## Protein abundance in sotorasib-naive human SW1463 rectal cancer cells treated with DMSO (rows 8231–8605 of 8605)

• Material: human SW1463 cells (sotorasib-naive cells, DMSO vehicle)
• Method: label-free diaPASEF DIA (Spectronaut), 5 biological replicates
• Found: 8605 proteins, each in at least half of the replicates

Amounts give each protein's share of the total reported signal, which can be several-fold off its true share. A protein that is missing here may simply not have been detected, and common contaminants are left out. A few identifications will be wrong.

Hematopoietic lineage cell-specific protein (HCLS1): 2.6 ppm; Serine/threonine-protein kinase DCLK2 (DCLK2): 2.6 ppm; Protein SLX4IP (SLX4IP): 2.6 ppm; Beta-adducin (ADD2): 2.6 ppm; Zinc finger protein 407 (ZNF407): 2.6 ppm; Nitric oxide synthase 3 (NOS3): 2.6 ppm; Transmembrane 4 L6 family member 18 (TM4SF18): 2.6 ppm; Centromere protein N (CENPN): 2.6 ppm; Granule associated Rac and RHOG effector protein 1 (GARRE1): 2.6 ppm; Discoidin domain-containing receptor 2 (DDR2): 2.6 ppm; Zinc transporter ZIP6 (SLC39A6): 2.6 ppm; F-box only protein 6 (FBXO6): 2.6 ppm; Centromere-associated protein E (CENPE): 2.6 ppm; Sorting nexin-24 (SNX24): 2.6 ppm; Thialysine N-epsilon-acetyltransferase (SAT2): 2.6 ppm; Centrosomal protein of 89 kDa (CEP89): 2.6 ppm.
G protein pathway suppressor 2 (GPS2): 2.6 ppm; Protein Aster-A (GRAMD1A): 2.6 ppm; Receptor-interacting serine/threonine-protein kinase 4 (RIPK4): 2.6 ppm; Chromobox protein homolog 6 (CBX6): 2.6 ppm; Polycomb group RING finger protein 2 (PCGF2): 2.6 ppm; Arsenite methyltransferase (AS3MT): 2.6 ppm; Tumor necrosis factor ligand superfamily member 4 (TNFSF4): 2.6 ppm; Suppressor of cytokine signaling 6 (SOCS6): 2.6 ppm; cAMP-dependent protein kinase inhibitor beta (PKIB): 2.6 ppm; Protein Jade-1 (JADE1): 2.6 ppm; MORF4 family associated protein 1 like 2 (MRFAP1L2): 2.6 ppm; Centriolin (CNTRL): 2.6 ppm; Filamin A-interacting protein 1-like (FILIP1L): 2.6 ppm; Testis-specific Y-encoded-like protein 2 (TSPYL2): 2.6 ppm; Retroelement silencing factor 1 (RESF1): 2.6 ppm; Tyrosine-protein kinase Lck (LCK): 2.6 ppm.
Cyclin-dependent kinase 19 (CDK19): 2.6 ppm; Cathepsin L2 (CTSV): 2.6 ppm; Protocadherin gamma-C3 (PCDHGC3): 2.6 ppm; Thrombospondin-3 (THBS3): 2.6 ppm; V-set and transmembrane domain-containing protein 2-like protein (VSTM2L): 2.6 ppm; Glypican-1 (GPC1): 2.6 ppm; Glycoprotein endo-alpha-1,2-mannosidase-like protein (MANEAL): 2.6 ppm; Cilia- and flagella-associated protein 97 (CFAP97): 2.6 ppm; LIM and senescent cell antigen-like-containing domain protein 2 (LIMS2): 2.6 ppm; Secernin-1 (SCRN1): 2.6 ppm; Multidrug and toxin extrusion protein 1 (SLC47A1): 2.6 ppm; Carboxypeptidase Q (CPQ): 2.6 ppm; Transcription elongation factor A protein-like 8 (TCEAL8): 2.6 ppm; Apoptosis-enhancing nuclease (AEN): 2.6 ppm; Zinc finger protein 1 homolog (ZFP1): 2.6 ppm; Zinc finger protein 174 (ZNF174): 2.6 ppm.
Homer protein homolog 3 (HOMER3): 2.6 ppm; PDZ and LIM domain protein 4 (PDLIM4): 2.6 ppm; Ubiquitin carboxyl-terminal hydrolase 42 (USP42): 2.6 ppm; Adenylate cyclase type 9 (ADCY9): 2.6 ppm; CapZ-interacting protein (RCSD1): 2.5 ppm; Neugrin (NGRN): 2.5 ppm; Centrobin (CNTROB): 2.5 ppm; B9 domain-containing protein 1 (B9D1): 2.5 ppm; C-type lectin domain family 2 member B (CLEC2B): 2.5 ppm; Excitatory amino acid transporter 1 (SLC1A3): 2.5 ppm; Transmembrane protein 237 (TMEM237): 2.5 ppm; Solute carrier family 25 member 35 (SLC25A35): 2.5 ppm; Rho-related GTP-binding protein RhoD (RHOD): 2.5 ppm; Melanoma-associated antigen 4 (MAGEA4): 2.5 ppm; Protein S100-B (S100B): 2.5 ppm; Synaptosomal-associated protein 25 (SNAP25): 2.5 ppm.
G protein-regulated inducer of neurite outgrowth 1 (GPRIN1): 2.5 ppm; PH domain leucine-rich repeat-containing protein phosphatase 1 (PHLPP1): 2.5 ppm; GTP-binding protein Di-Ras1 (DIRAS1): 2.5 ppm; DENN domain-containing protein 5B (DENND5B): 2.5 ppm; Neurensin-2 (NRSN2): 2.5 ppm; Protein tweety homolog 2 (TTYH2): 2.5 ppm; High affinity cAMP-specific and IBMX-insensitive 3',5'-cyclic phosphodiesterase 8A (PDE8A): 2.5 ppm; Sorbin and SH3 domain-containing protein 2 (SORBS2): 2.5 ppm; Guanidinoacetate N-methyltransferase (GAMT): 2.5 ppm; Proton-associated sugar transporter A (SLC45A1): 2.5 ppm; Coiled-coil domain-containing protein 71L (CCDC71L): 2.5 ppm; Ephrin-B2 (EFNB2): 2.5 ppm; Cathepsin G (CTSG): 2.5 ppm; Sorting nexin-21 (SNX21): 2.5 ppm; E3 ubiquitin-protein ligase NRDP1 (RNF41): 2.5 ppm; Tripartite motif-containing protein 44 (TRIM44): 2.5 ppm.
Tetraspanin-13 (TSPAN13): 2.5 ppm; Selenoprotein N (SELENON): 2.5 ppm; Coiled-coil domain-containing protein 138 (CCDC138): 2.5 ppm; Zinc finger protein 566 (ZNF566): 2.5 ppm; Basal cell adhesion molecule (BCAM): 2.5 ppm; CD99 antigen-like protein 2 (CD99L2): 2.5 ppm; Zinc finger protein 184 (ZNF184): 2.5 ppm; CTD small phosphatase-like protein (CTDSPL): 2.5 ppm; Kelch-like protein 22 (KLHL22): 2.5 ppm; Endoglin (ENG): 2.5 ppm; Tumor necrosis factor receptor superfamily member 10D (TNFRSF10D): 2.5 ppm; Epidermal growth factor-like protein 7 (EGFL7): 2.5 ppm; Zinc finger protein 746 (ZNF746): 2.5 ppm; Receptor-type tyrosine-protein phosphatase U (PTPRU): 2.5 ppm; Insulin-like growth factor-binding protein 6 (IGFBP6): 2.5 ppm; Myosin-8 (MYH8): 2.5 ppm.
NF-kappa-B inhibitor-like protein 1 (NFKBIL1): 2.5 ppm; Tissue factor (F3): 2.5 ppm; G protein-regulated inducer of neurite outgrowth 3 (GPRIN3): 2.4 ppm; Cobalamin trafficking protein CblD (MMADHC): 2.4 ppm; Protein FAM171A2 (FAM171A2): 2.4 ppm; Galanin peptides (GAL): 2.4 ppm; ERBB receptor feedback inhibitor 1 (ERRFI1): 2.4 ppm; Monocarboxylate transporter 8 (SLC16A2): 2.4 ppm; Beta-1,4 N-acetylgalactosaminyltransferase 1 (B4GALNT1): 2.4 ppm; Suppressor of fused homolog (SUFU): 2.4 ppm; CUE domain-containing protein 1 (CUEDC1): 2.4 ppm; Melanoma antigen preferentially expressed in tumors (PRAME): 2.4 ppm; Sodium channel and clathrin linker 1 (SCLT1): 2.4 ppm; Glutamate-rich protein 5 (ERICH5): 2.4 ppm; Zinc finger protein ZFP2 (ZFP2): 2.4 ppm; Protein kinase C and casein kinase substrate in neurons protein 1 (PACSIN1): 2.4 ppm.
Coiled-coil domain-containing protein 77 (CCDC77): 2.4 ppm; Bcl-2-like protein 12 (BCL2L12): 2.4 ppm; Caveolae-associated protein 2 (CAVIN2): 2.4 ppm; Nucleoside diphosphate kinase, mitochondrial (NME4): 2.4 ppm; PDZ and LIM domain protein 3 (PDLIM3): 2.4 ppm; Matrilin-2 (MATN2): 2.4 ppm; Amyloid protein-binding protein 2 (APPBP2): 2.4 ppm; Amphiregulin (AREG): 2.4 ppm; Dual serine/threonine and tyrosine protein kinase (DSTYK): 2.4 ppm; Twisted gastrulation protein homolog 1 (TWSG1): 2.4 ppm; A-kinase anchor protein 5 (AKAP5): 2.4 ppm; Dual specificity protein phosphatase 9 (DUSP9): 2.4 ppm; Homeobox protein SIX4 (SIX4): 2.4 ppm; Guanine nucleotide exchange factor for Rab-3A (RAB3IL1): 2.4 ppm; Gamma-interferon-inducible protein 16 (IFI16): 2.4 ppm; Rho guanine nucleotide exchange factor 3 (ARHGEF3): 2.4 ppm.
Protein fantom (RPGRIP1L): 2.4 ppm; Sentrin-specific protease 5 (SENP5): 2.4 ppm; Coiled-coil domain-containing protein 92 (CCDC92): 2.4 ppm; Tigger transposable element-derived protein 1 (TIGD1): 2.4 ppm; Zinc finger protein 770 (ZNF770): 2.4 ppm; Regulator of G-protein signaling 20 (RGS20): 2.4 ppm; Palmitoyltransferase ZDHHC18 (ZDHHC18): 2.4 ppm; Sulfotransferase 2A1 (SULT2A1): 2.4 ppm; Metalloprotease TIKI1 (TRABD2A): 2.4 ppm; Kallikrein-6 (KLK6): 2.4 ppm; Neurogenic locus notch homolog protein 3 (NOTCH3): 2.4 ppm; Ubiquitin domain-containing protein 1 (UBTD1): 2.4 ppm; E3 ubiquitin-protein ligase DZIP3 (DZIP3): 2.4 ppm; WW domain-containing transcription regulator protein 1 (WWTR1): 2.4 ppm; Receptor-type tyrosine-protein phosphatase S (PTPRS): 2.4 ppm; V-type immunoglobulin domain-containing suppressor of T-cell activation (VSIR): 2.4 ppm.
Solute carrier family 12 member 6 (SLC12A6): 2.4 ppm; La-related protein 6 (LARP6): 2.4 ppm; Glutathione S-transferase A4 (GSTA4): 2.4 ppm; Frizzled-7 (FZD7): 2.4 ppm; Zinc finger protein 791 (ZNF791): 2.4 ppm; Amino acid transporter (SLC1A2): 2.4 ppm; Inhibitor of nuclear factor kappa-B kinase subunit epsilon (IKBKE): 2.4 ppm; Probable N-acetyltransferase 14 (NAT14): 2.4 ppm; Death-associated protein kinase 1 (DAPK1): 2.4 ppm; Interferon-induced GTP-binding protein Mx2 (MX2): 2.4 ppm; Protein FAM53C (FAM53C): 2.4 ppm; Translocating chain-associated membrane protein 2 (TRAM2): 2.4 ppm; RCC1 and BTB domain-containing protein 1 (RCBTB1): 2.4 ppm; Capping protein, Arp2/3 and myosin-I linker protein 2 (CARMIL2): 2.3 ppm; Complement factor H (CFH): 2.3 ppm; Tumor necrosis factor alpha-induced protein 2 (TNFAIP2): 2.3 ppm.
Neurosecretory protein VGF (VGF): 2.3 ppm; Myeloid leukemia factor 1 (MLF1): 2.3 ppm; Leucine zipper putative tumor suppressor 2 (LZTS2): 2.3 ppm; SAM and SH3 domain-containing protein 1 (SASH1): 2.3 ppm; cAMP-dependent protein kinase type II-beta regulatory subunit (PRKAR2B): 2.3 ppm; Adenosine 3'-phospho 5'-phosphosulfate transporter 2 (SLC35B3): 2.3 ppm; Coenzyme Q-binding protein COQ10 homolog A, mitochondrial (COQ10A): 2.3 ppm; Endothelial transcription factor GATA-2 (GATA2): 2.3 ppm; F-box only protein 17 (FBXO17): 2.3 ppm; 3-oxo-5-alpha-steroid 4-dehydrogenase 1 (SRD5A1): 2.3 ppm; Zinc finger protein 239 (ZNF239): 2.3 ppm; bMERB domain-containing protein 1 (BMERB1): 2.3 ppm; Centrosomal protein of 120 kDa (CEP120): 2.3 ppm; Caprin-2 (CAPRIN2): 2.3 ppm; Ectonucleoside triphosphate diphosphohydrolase 4 (ENTPD4): 2.3 ppm; PRA1 family protein 2 (PRAF2): 2.3 ppm.
Intraflagellar transport protein 80 homolog (IFT80): 2.3 ppm; Septin-5 (SEPTIN5): 2.3 ppm; Zinc finger protein 331 (ZNF331): 2.3 ppm; DNA-binding protein SATB1 (SATB1): 2.3 ppm; Securin-2 (PTTG2): 2.3 ppm; Opioid growth factor receptor-like protein 1 (OGFRL1): 2.3 ppm; Zinc finger protein 317 (ZNF317): 2.3 ppm; Transmembrane channel-like protein 6 (TMC6): 2.3 ppm; Ubiquitin thioesterase ZRANB1 (ZRANB1): 2.3 ppm; Atypical chemokine receptor 3 (ACKR3): 2.3 ppm; Zinc finger protein Helios (IKZF2): 2.3 ppm; Nephrocystin-3 (NPHP3): 2.3 ppm; Ral guanine nucleotide dissociation stimulator-like 3 (RGL3): 2.3 ppm; Gap junction gamma-1 protein (GJC1): 2.3 ppm; Eukaryotic translation initiation factor 4E-binding protein 3 (EIF4EBP3): 2.3 ppm; DNA replication factor Cdt1 (CDT1): 2.3 ppm.
DENN domain-containing protein 5A (DENND5A): 2.3 ppm; Ubiquitin carboxyl-terminal hydrolase isozyme L1 (UCHL1): 2.3 ppm; Sorting nexin-18 (SNX18): 2.3 ppm; Collagen alpha-1(V) chain (COL5A1): 2.3 ppm; PR domain zinc finger protein 8 (PRDM8): 2.3 ppm; Acyl-CoA-binding domain-containing protein 7 (ACBD7): 2.3 ppm; Collagen alpha-1(XII) chain (COL12A1): 2.3 ppm; Ras-related protein Rab-39A (RAB39A): 2.3 ppm; Metalloreductase STEAP2 (STEAP2): 2.3 ppm; TLC domain-containing protein 2 (TLCD2): 2.3 ppm; Neuronal membrane glycoprotein M6-a (GPM6A): 2.3 ppm; Methionine-R-sulfoxide reductase B3 (MSRB3): 2.3 ppm; KATNB1-like protein 1 (KATNBL1): 2.3 ppm; C4b-binding protein alpha chain (C4BPA): 2.3 ppm; RILP-like protein 1 (RILPL1): 2.3 ppm; SWI/SNF-related matrix-associated actin-dependent regulator of chromatin subfamily D member 3 (SMARCD3): 2.3 ppm.
Serine/threonine-protein kinase haspin (HASPIN): 2.3 ppm; Polycomb group RING finger protein 3 (PCGF3): 2.3 ppm; Extracellular superoxide dismutase [Cu-Zn] (SOD3): 2.3 ppm; Thrombospondin type-1 domain-containing protein 1 (THSD1): 2.3 ppm; Paraneoplastic antigen Ma2 (PNMA2): 2.3 ppm; Syntaxin-1B (STX1B): 2.3 ppm; CCN family member 1 (CCN1): 2.3 ppm; Zinc finger protein 646 (ZNF646): 2.3 ppm; Receptor expression-enhancing protein 2 (REEP2): 2.3 ppm; Lethal(3)malignant brain tumor-like protein 3 (L3MBTL3): 2.3 ppm; Protein FAM107B (FAM107B): 2.2 ppm; Forkhead box protein O3B (FOXO3B): 2.2 ppm; Procollagen galactosyltransferase 2 (COLGALT2): 2.2 ppm; Guanine nucleotide exchange factor subunit RIC1 (RIC1): 2.2 ppm; Metallothionein-1F (MT1F): 2.2 ppm; Cysteine-rich protein 2 (CRIP2): 2.2 ppm.
Serine/threonine-protein kinase PLK2 (PLK2): 2.2 ppm; MAP kinase-interacting serine/threonine-protein kinase 2 (MKNK2): 2.2 ppm; cAMP-dependent protein kinase catalytic subunit beta (PRKACB): 2.2 ppm; Protein IMPACT (IMPACT): 2.2 ppm; E3 ubiquitin-protein ligase CHFR (CHFR): 2.2 ppm; Three-prime repair exonuclease 1 (TREX1): 2.2 ppm; Cadherin-related family member 1 (CDHR1): 2.2 ppm; Transcription factor GATA-4 (GATA4): 2.2 ppm; Oligophrenin-1 (OPHN1): 2.2 ppm; Complement C1q tumor necrosis factor-related protein 6 (C1QTNF6): 2.2 ppm; Zinc phosphodiesterase ELAC protein 1 (ELAC1): 2.2 ppm; Protein DGCR6L (DGCR6L): 2.2 ppm; Myosin-1 (MYH1): 2.2 ppm; Pentraxin-related protein PTX3 (PTX3): 2.2 ppm; Paraneoplastic antigen Ma1 (PNMA1): 2.2 ppm; WW domain binding protein 1-like (WBP1L): 2.2 ppm.
Folliculin-interacting protein 1 (FNIP1): 2.2 ppm; Complement C1q subcomponent subunit C (C1QC): 2.2 ppm; Probable RNA/DNA demethylase ALKBH6 (ALKBH6): 2.2 ppm; Adenine DNA glycosylase (MUTYH): 2.2 ppm; Microtubule cross-linking factor 3 (MTCL3): 2.2 ppm; TATA box-binding protein-associated factor RNA polymerase I subunit A (TAF1A): 2.2 ppm; Forkhead box protein D2 (FOXD2): 2.2 ppm; BCL-6 corepressor-like protein 1 (BCORL1): 2.2 ppm; Paraneoplastic antigen-like protein 6A (PNMA6A): 2.2 ppm; Mucin-17 (MUC17): 2.2 ppm; PTB domain-containing engulfment adapter protein 1 (GULP1): 2.2 ppm; Myoglobin (MB): 2.2 ppm; Mitoguardin 1 (MIGA1): 2.2 ppm; Tumor necrosis factor ligand superfamily member 10 (TNFSF10): 2.2 ppm; Small integral membrane protein 24 (SMIM24): 2.2 ppm; Proteinase-activated receptor 1 (F2R): 2.2 ppm.
Coiled-coil domain-containing protein 102A (CCDC102A): 2.2 ppm; Histone H4 transcription factor (HINFP): 2.2 ppm; Secreted and transmembrane protein 1 (SECTM1): 2.2 ppm; Centrosomal protein kizuna (KIZ): 2.2 ppm; Pleckstrin homology domain-containing family A member 4 (PLEKHA4): 2.2 ppm; Protein FAM168A (FAM168A): 2.2 ppm; Zinc finger protein 672 (ZNF672): 2.2 ppm; Intercellular adhesion molecule 5 (ICAM5): 2.2 ppm; Fatty acid-binding protein, heart (FABP3): 2.2 ppm; CBY1-interacting BAR domain-containing protein 1 (CIBAR1): 2.2 ppm; Phosphatidylinositol 3-kinase regulatory subunit gamma (PIK3R3): 2.2 ppm; Poly(rC)-binding protein 4 (PCBP4): 2.2 ppm; Paired box protein Pax-6 (PAX6): 2.2 ppm; Zinc finger protein 658B (ZNF658B/ZNF658): 2.2 ppm; Katanin p60 ATPase-containing subunit A-like 1 (KATNAL1): 2.2 ppm; Sorting nexin-29 (SNX29): 2.2 ppm.
Zinc finger protein 655 (ZNF655): 2.2 ppm; Nicotinamide N-methyltransferase (NNMT): 2.2 ppm; Transcription elongation factor A protein-like 5 (TCEAL5/TCEAL3): 2.2 ppm; Pregnancy-specific beta-1-glycoprotein 9 (PSG9): 2.2 ppm; Laminin subunit beta-4 (LAMB4): 2.2 ppm; Gasdermin-E (GSDME): 2.2 ppm; Carbohydrate sulfotransferase 7 (CHST7): 2.1 ppm; Paralemmin-1 (PALM): 2.1 ppm; Procathepsin L (CTSL): 2.1 ppm; Aprataxin and PNK-like factor (APLF): 2.1 ppm; Inactive tyrosine-protein kinase PEAK1 (PEAK1): 2.1 ppm; VPS35 endosomal protein-sorting factor-like (VPS35L): 2.1 ppm; Sentrin-specific protease 6 (SENP6): 2.1 ppm; Repulsive guidance molecule B (RGMB): 2.1 ppm; Zinc finger matrin-type protein 5 (ZMAT5): 2.1 ppm; Proline-serine-threonine phosphatase-interacting protein 2 (PSTPIP2): 2.1 ppm.
Rho guanine nucleotide exchange factor 26 (ARHGEF26): 2.1 ppm; Zinc finger protein 771 (ZNF771): 2.1 ppm; Septin-4 (SEPTIN4): 2.1 ppm; Cardiotrophin-1 (CTF1): 2.1 ppm; Mitochondrial dynamics protein MID49 (MIEF2): 2.1 ppm; Cyclin-T2 (CCNT2): 2.1 ppm; Claudin-11 (CLDN11): 2.1 ppm; Troponin C, skeletal muscle (TNNC2): 2.1 ppm; Tumor-associated calcium signal transducer 2 (TACSTD2): 2.1 ppm; Zinc finger protein 555 (ZNF555): 2.1 ppm; Melanophilin (MLPH): 2.1 ppm; Serglycin (SRGN): 2.1 ppm; Metallothionein-1E (MT1E): 2.1 ppm; Alpha-synuclein (SNCA): 2.1 ppm; Cytokine receptor-like factor 1 (CRLF1): 2.1 ppm; Alpha-2A adrenergic receptor (ADRA2A): 2.1 ppm.
C-Jun-amino-terminal kinase-interacting protein 3 (MAPK8IP3): 2.1 ppm; Ras and EF-hand domain-containing protein (RASEF): 2.1 ppm; Uncharacterized protein ZSWIM9 (ZSWIM9): 2.1 ppm; Palmitoyltransferase ZDHHC12 (ZDHHC12): 2.1 ppm; Protein AF-10 (MLLT10): 2.1 ppm; E3 ubiquitin-protein ligase SIAH2 (SIAH2): 2.1 ppm; 3 beta-hydroxysteroid dehydrogenase/Delta 5-->4-isomerase type 1 (HSD3B1/HSD3B2): 2.1 ppm; Zinc finger protein 3 homolog (ZFP3): 2.1 ppm; Clathrin coat assembly protein AP180 (SNAP91): 2.1 ppm; Zinc finger protein 512B (ZNF512B): 2.1 ppm; Zinc finger protein 616 (ZNF616): 2.1 ppm; PHD finger protein 20 (PHF20): 2.1 ppm; Ubiquitin-associated and SH3 domain-containing protein B (UBASH3B): 2.1 ppm; Tetratricopeptide repeat domain 8 (TTC8): 2 ppm; Zinc finger protein 22 (ZNF22): 2 ppm; Fatty acid desaturase 3 (FADS3): 2 ppm.
Podocalyxin-like protein 2 (PODXL2): 2 ppm; Protein MCM10 homolog (MCM10): 2 ppm; G-protein coupled receptor-associated sorting protein 2 (GPRASP2): 2 ppm; Kinesin-like protein KIF3C (KIF3C): 2 ppm; Pleckstrin homology domain-containing family G member 6 (PLEKHG6): 2 ppm; Protein C-ets-1 (ETS1): 2 ppm; Transcription termination factor 1, mitochondrial (MTERF1): 2 ppm; Eukaryotic translation initiation factor 4E type 3 (EIF4E3): 2 ppm; Transmembrane protein 39B (TMEM39B): 2 ppm; Zinc finger protein 618 (ZNF618): 2 ppm; Zinc finger protein 552 (ZNF552): 2 ppm; Coiled-coil domain-containing protein 185 (CCDC185): 2 ppm; Tyrosine-protein kinase receptor UFO (AXL): 2 ppm; Protein sprouty homolog 1 (SPRY1): 2 ppm; CMP-N-acetylneuraminate-beta-galactosamide-alpha-2,3-sialyltransferase 4 (ST3GAL4): 1.9 ppm; Metallothionein-1A (MT1A): 1.9 ppm.
Amyloid beta precursor protein binding family B member 1 (APBB1): 1.9 ppm; Leucine-rich repeat-containing protein 7 (LRRC7): 1.9 ppm; Oxysterol-binding protein-related protein 6 (OSBPL6): 1.9 ppm; MAGUK p55 subfamily member 2 (MPP2): 1.9 ppm; Solute carrier family 2, facilitated glucose transporter member 12 (SLC2A12): 1.9 ppm; Sushi domain-containing protein 2 (SUSD2): 1.9 ppm; SH3 domain and tetratricopeptide repeat-containing protein 2 (SH3TC2): 1.9 ppm; ASNSD1 upstream open reading frame protein (ASDURF): 1.9 ppm; Junctional adhesion molecule C (JAM3): 1.9 ppm; Mitochondrial 2-oxodicarboxylate carrier (SLC25A21): 1.9 ppm; Growth arrest-specific protein 2 (GAS2): 1.9 ppm; DNA-dependent metalloprotease SPRTN (SPRTN): 1.9 ppm; Kelch-like protein 20 (KLHL20): 1.9 ppm; UDP-GlcNAc:betaGal beta-1,3-N-acetylglucosaminyltransferase 9 (B3GNT9): 1.9 ppm; Caveolae-associated protein 3 (CAVIN3): 1.9 ppm; Scavenger receptor cysteine-rich type 1 protein M130 (CD163): 1.8 ppm.
Oxysterols receptor LXR-alpha (NR1H3): 1.8 ppm; Solute carrier family 66 member 3 (SLC66A3): 1.8 ppm; Guanine nucleotide-binding protein G(o) subunit alpha (GNAO1): 1.8 ppm; Prolyl 3-hydroxylase 2 (P3H2): 1.8 ppm; Tetratricopeptide repeat protein 39C (TTC39C): 1.8 ppm; Putative zinc finger protein 730 (ZNF730): 1.8 ppm; Galactocerebrosidase (GALC): 1.8 ppm; Uncharacterized protein (LOC122526780): 1.8 ppm; LON peptidase N-terminal domain and RING finger protein 2 (LONRF2): 1.8 ppm; Zinc finger protein 142 (ZNF142): 1.7 ppm; Cysteine and glycine-rich protein 2 (CSRP2): 1.7 ppm; DNA (cytosine-5)-methyltransferase 3B (DNMT3B): 1.7 ppm; Pregnancy-specific beta-1-glycoprotein 5 (PSG5): 1.7 ppm; SEC14 domain and spectrin repeat-containing protein 1 (SESTD1): 1.7 ppm; Ubiquitin carboxyl-terminal hydrolase 46 (USP46): 1.7 ppm; Protein AF1q (MLLT11): 1.7 ppm.
Ras-related C3 botulinum toxin substrate 2 (RAC2): 1.7 ppm; Breast carcinoma-amplified sequence 1 (BCAS1): 1.6 ppm; HMG domain-containing protein 3 (HMGXB3): 1.6 ppm; Transcription factor SOX-13 (SOX13): 1.6 ppm; Carboxylesterase 3 (CES3): 1.5 ppm, seen in 3 of 5; Transforming growth factor beta activator LRRC33 (NRROS): 1.5 ppm; IQ domain-containing protein N (IQCN): 1.5 ppm.